Liver microsomal proteins in 28-day-old versus adult Göttingen minipigs

Liver microsomes, the endoplasmic-reticulum fraction that holds cytochrome P450 (CYP) drug-metabolising enzymes, were compared between piglets at weaning age (postnatal day 28) and adult male Göttingen minipigs. The first month of a minipig's life is thought to correspond roughly to the first two years of a child's. The adult livers came from a separate source and were all male, while the piglets were of both sexes.

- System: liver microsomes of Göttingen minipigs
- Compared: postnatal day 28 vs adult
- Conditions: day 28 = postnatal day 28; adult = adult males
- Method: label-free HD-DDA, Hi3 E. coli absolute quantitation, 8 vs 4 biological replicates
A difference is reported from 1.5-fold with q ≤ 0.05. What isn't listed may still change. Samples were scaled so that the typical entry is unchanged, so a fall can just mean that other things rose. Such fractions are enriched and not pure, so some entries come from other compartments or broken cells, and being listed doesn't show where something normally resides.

Of 236 proteins tested, 15 were higher and 31 lower in “day 28” than in “adult”.

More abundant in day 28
Symbol	Accession	Protein name	Fold change	Replicates agreeing	q
TFRC	Q8HZV3	Transferrin receptor protein 1	3.7×	8/8	2e-06
CYP2E1	F1SCT4	Cytochrome P450 2E1	3.1×	8/8	0.003
TF	P09571	Serotransferrin	2.3×	8/8	0.0009
CYP2A19	Q8SQ68	Cytochorme P450 2A19	2.3×	8/8	0.0007
RPN2	Q9GL01	Dolichyl-diphosphooligosaccharide--protein glycosyltransferase subunit 2	2.3×	8/8	0.0002
HP	Q8SPS7	Haptoglobin	2.3×	8/8	0.0002
GPI	P08059	Glucose-6-phosphate isomerase	2.2×	8/8	0.003
CBR1	Q28960	Carbonyl reductase [NADPH] 1	2×	8/8	0.005
EPHX2	Q6Q2C2	Bifunctional epoxide hydrolase 2	1.9×	8/8	0.03
RGN	Q06AA3	Regucalcin	1.8×	8/8	0.05
TKFC	F1RKQ4	Triokinase/FMN cyclase	1.7×	8/8	0.003
CYP1A2	F1SJ26	Cytochrome P450	1.6×	8/8	0.03
RPL35	Q29361	Large ribosomal subunit protein uL29	1.6×	8/8	0.003
EIF4A3	A6M931	Eukaryotic initiation factor 4A-III	1.5×	8/8	0.0005
MAN1A1	O02773	Mannosyl-oligosaccharide 1,2-alpha-mannosidase IA	1.5×	8/8	0.04

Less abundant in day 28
Gene	Protein id	Protein	Fold change	Replicates agreeing	q
CYP51A1	D0G6S0	Cytochrome P450, family 51, subfamily A, polypeptide 1	23×	8/8	0.0002
FMO1	P16549	Flavin-containing monooxygenase 1	10×	8/8	1e-07
HBA	P01965	Hemoglobin subunit alpha	6.3×	8/8	1e-07
HBB	P02067	Hemoglobin subunit beta	6.1×	8/8	1e-07
CYP2C49	F1SC62	Cytochrome P450 2C49	5.9×	8/8	2e-06
MGST1	P79382	Microsomal glutathione S-transferase 1	4.2×	8/8	0.0007
CYP3A46	A7KZR2	Cytochrome P450	4×	8/8	0.0006
B5LX22	B5LX22	Cytochrome P450 CYP3A	3.4×	8/8	0.0006
MT-CO2	P50667	Cytochrome c oxidase subunit 2	3×	8/8	0.002
FTH1	P19130	Ferritin heavy chain	2.8×	8/8	0.002
CYP4A21	Q9GJX5	Taurochenodeoxycholic 6 alpha-hydroxylase	2.7×	7/8	0.009
FTL	P19133	Ferritin light chain	2.6×	8/8	0.0003
CYP2C34	Q5S8C4	Cytochrome P450 2C34	2.6×	8/8	0.03
ANPEP	P15145	Aminopeptidase N	2.5×	8/8	0.004
CYP3A22	A0A1B2TT60	Cytochrome P450 subfamily IIIA polypeptide 22 isoform 1	2.5×	8/8	0.007
P01846	P01846	Ig lambda chain C region	2.4×	8/8	0.006
MAOB	Q6PLK3	Amine oxidase [flavin-containing] B	2.3×	8/8	1e-05
ARG1	Q95JC8	Arginase-1	2.1×	8/8	0.002
CYB5A	P00172	Cytochrome b5	2.1×	8/8	0.001
CYB5R3	P83686	NADH-cytochrome b5 reductase 3	1.9×	8/8	0.0002
EPHX1	P79381	Epoxide hydrolase 1	1.9×	8/8	0.0002
Q29550	Q29550	Liver carboxylesterase	1.9×	8/8	0.003
ANXA4	P08132	Annexin A4	1.8×	8/8	0.005
GOT1	P00503	Aspartate aminotransferase, cytoplasmic	1.8×	8/8	0.001
GSTP1	P80031	Glutathione S-transferase P	1.7×	8/8	0.005
PGRMC1	Q95250	Membrane-associated progesterone receptor component 1	1.7×	8/8	0.0006
IYD	Q6TA49	Iodotyrosine deiodinase 1	1.7×	8/8	0.001
ANXA2	P19620	Annexin A2	1.7×	8/8	0.01
PCCB	P79384	Propionyl-CoA carboxylase beta chain, mitochondrial	1.6×	8/8	0.02
ATP1A2	D2WKD8	Sodium/potassium-transporting ATPase subunit alpha-2	1.6×	8/8	0.03
PHGDH	A5GFY8	D-3-phosphoglycerate dehydrogenase	1.5×	8/8	0.01

CYP51A1, FMO1, CYP2C49 and the CYP3A forms are lower in the weanlings. CYP2E1, CYP2A19 and CYP1A2 are higher, as are the transferrin receptor and serotransferrin. The lower haemoglobin in the piglets reflects differing blood content of the liver rather than hepatocyte biology.